# Probable geranylgeranyl transferase type-2 subunit beta (ggtb-1), Caenorhabditis elegans

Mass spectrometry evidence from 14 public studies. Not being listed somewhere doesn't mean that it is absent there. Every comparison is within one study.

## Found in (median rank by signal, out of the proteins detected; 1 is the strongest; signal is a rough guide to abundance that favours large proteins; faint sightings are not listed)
  embryo: no. 1200 of 1900 (1 study)
  dauer larva: no. 1700 of 3100 (1 study)
  larva: no. 1900 of 3300 (1 study)
  whole body: no. 2400 of 5200 (5 studies, 2000 to 3600)
  whole organism: no. 2800 of 4800 (4 studies, 2300 to 3100)
  young adult: no. 3000 of 4900 (1 study)
  L4 larva: no. 3300 of 6000 (1 study)
  whole animal: no. 3800 of 6000 (1 study)

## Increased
  added Sip1 vs no added chaperone [insoluble fraction of lysate from non-synchronized hsp-17 deletion Caenorhabditis elegans heated at 37 °C]: 4.7x (n=4)